RGS20 Regulator of G-protein signaling 20, Homo sapiens

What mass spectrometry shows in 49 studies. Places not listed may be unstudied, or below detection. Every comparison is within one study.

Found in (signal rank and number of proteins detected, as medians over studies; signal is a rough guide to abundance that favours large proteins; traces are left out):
* olfactory bulb — no. 1500 of 3300 (1 study)
* cerebellum — no. 1800 of 3700 (1 study)
* temporal cortex — no. 2300 of 5300 (1 study)
* prefrontal cortex — no. 3100 of 8500 (1 study)
* JJN-3 cells — no. 3100 of 8400 (1 study)
* HT-1080 cells — no. 4100 of 8900 (1 study)
* MRC-5 cells (Homo sapiens with Simian adenovirus Y25 with Severe acute respiratory syndrome coronavirus 2) — no. 3400 of 5900 (1 study)
* MRC-5 cells — no. 3500 of 5900 (1 study)
* cerebral cortex — no. 3400 of 5500 (1 study)
* JHOC-5 cells — no. 3900 of 6900 (2 studies, 2500 to 5300)
* proximal tubular epithelial cells — no. 3800 of 6400 (1 study)
* substantia nigra — no. 3500 of 5200 (1 study)
* MEL202 R625G-DEG cells — no. 4400 of 7900 (1 study)
* iPSC-derived dopaminergic neurons — no. 4600 of 8800 (1 study)
* MCF10A cells — no. 4000 of 6300 (1 study)
* UM-UC-3 cells — no. 3600 of 5200 (1 study)
* white matter — no. 3600 of 5200 (2 studies, 2500 to 4800)
* mesenchymal stem cells — no. 4300 of 6800 (1 study)
* HMC3 cells — no. 4800 of 8200 (1 study)
* skin organoid epidermis — no. 4600 of 7100 (1 study)
* Panc-1 cells — no. 4800 of 7800 (3 studies, 3000 to 5700)
* hTERT RPE-1 cells — no. 5100 of 7800 (2 studies, 4500 to 5700)
* IMR-90 cells — no. 5100 of 7500 (1 study)
* A549 cells — no. 5600 of 8700 (2 studies, 5400 to 5800)
* induced neurons — no. 5500 of 8100 (2 studies, 4400 to 6600)
* SU.86.86 cells — no. 5400 of 7900 (1 study)

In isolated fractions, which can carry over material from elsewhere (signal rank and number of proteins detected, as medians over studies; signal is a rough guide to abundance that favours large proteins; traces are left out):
* A549 cells, early endosomes (Homo sapiens with Influenza A virus) — no. 1600 of 7400 (1 study)
* A549 cells, late endosomes (Homo sapiens with Influenza A virus) — no. 1700 of 7200 (1 study)

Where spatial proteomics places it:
* plasma membrane — MRC-5 cells, HFFF2 cells, fibroblasts

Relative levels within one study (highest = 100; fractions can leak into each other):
* pleura cancer cell lines 100, thyroid cancer cells 65, upper aerodigestive tract cancer cell lines 45, soft tissue cancer cell lines 40, down to endometrium cancer cell lines 15
* MDA-MB-157 cells 100, HCC1143 cells 56, CAL-51 cells 34, SUM149PT cells 30, down to MCF7 cells 7

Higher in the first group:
* human A549 lung adenocarcinoma cells | bleomycin (60 ug/mL, 72 h) vs DMSO control | 2.1-fold (n=5)
* human A549 lung carcinoma cells | cisplatin vs dimethylformamide vehicle | 1.8-fold (n=5)
* 10-week cortical organoids differentiated from human induced pluripotent stem cells vs human induced pluripotent stem cells (UCLiOO017-A-1 line) | cortical organoids (BrainPhys medium) vs undifferentiated iPSCs | quantified only in BrainPhys organoid (n=3)
* NP-40-insoluble fraction of human IMR90 lung fibroblasts | replicative senescent vs proliferative | 1.6-fold (n=4)
* NP-40-insoluble fraction of human IMR90 lung fibroblasts | replicative senescent vs proliferative, both ATP-supplemented | 1.8-fold (n=4)
* proliferative early-passage human IMR90 lung fibroblasts | Inflachromene (5 days) vs untreated | 3.1-fold (n=3)
* proliferative early-passage human IMR90 lung fibroblasts | serum starvation (0.01% FBS, 1 day) vs complete medium | 1.6-fold (n=3)
* human IMR90 lung fibroblasts | replicative senescent vs proliferative cells | 1.6-fold (n=4)
* human IMR90 lung fibroblasts | replicative senescence vs proliferative cells | 1.6-fold (n=4)
* human IMR90 lung fibroblasts | replicative senescence vs proliferative | 1.5-fold (n=4)
* human IMR90 lung fibroblasts | replicative senescence vs proliferative, both treated with 8 uM Bortezomib for 4 h | 1.5-fold (n=4)
* human iPSC-derived cells carrying doxycycline-inducible NGN2, cultured feeder-free | day 14 of neuronal induction vs undifferentiated iPSCs | quantified only in Day 14 neurons (n=3)
* human K562 chronic myeloid leukemia cells and their imatinib-resistant derivative ImR | imatinib-resistant ImR vs parental K562, both drug-free | 1.9-fold (n=4)
* human ReNcell neural stem cells differentiated into neurons | day 3 vs day 0 of neuronal induction, 2D culture | 1.7-fold (n=2)
* human ReNcell neural stem cells differentiated into neurons | day 8 vs day 0 of neuronal induction, 2D culture | 1.9-fold (n=2)
* human ReNcell neural stem cells differentiated into neurons | day 18 vs day 0 of neuronal induction, 2D culture | 1.5-fold (n=2)
* human ReNcell neural stem cells differentiated into neurons | day 3 vs day 0 of neuronal induction, 3D culture | 1.7-fold (n=2); this study has 2 more such comparisons

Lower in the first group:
* day-12 induced neurons derived from human H9 embryonic stem cells | ATG12 knockout vs wild type | 1.5-fold (n=3)
* human induced pluripotent stem cells 201B7 vs human dermal fibroblasts HDF1388 in culture | iPSC 201B7 vs parental dermal fibroblasts | quantified only in Fibroblasts (n=3)
* small extracellular vesicles from the supernatant of human iPSC-derived astrocytes | TNFα and IL-1β stimulation (14 days) vs unstimulated | 3.1-fold (n=5)
* human K029A melanoma cells | chronic BRAF-inhibitor resistant vs parental, both DMSO-treated | 6-fold (n=3)
* human PANC-1 pancreatic cancer cells | RMC-7977 (168 h) vs DMSO | 2-fold (n=3)
* human RPE1 cells arrested in G1 with palbociclib | palbociclib alone (enlarged) vs palbociclib plus Torin1 for 6 days | 1.6-fold (n=3)
* human U251 glioblastoma cells under continuous temozolomide treatment | temozolomide for 3 days vs untreated | 2-fold (n=5)
* human U251 glioblastoma cells under continuous temozolomide treatment | temozolomide for 6 days vs untreated | 3.3-fold (n=5)
* human U251 glioblastoma cells under continuous temozolomide treatment | temozolomide for 10 days vs untreated | 2.3-fold (n=5)
* human U251 glioblastoma cells under continuous temozolomide treatment | temozolomide for 13 days vs untreated | 1.8-fold (n=5)

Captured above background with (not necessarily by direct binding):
* anti-AAK1 immunoprecipitates from human hTERT RPE1 cells | anti-AAK1 IP from wild-type vs AAK1 knockout cells | 4.6-fold (n=4)

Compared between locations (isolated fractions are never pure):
* Homo sapiens foreskin fibroblasts | nuclear vs cytoplasmic fraction, mock-infected | quantified only in Nucleus mock (n=3)
* Homo sapiens | HLE cells vs PH5CH hepatocytes | quantified only in HLE (n=3)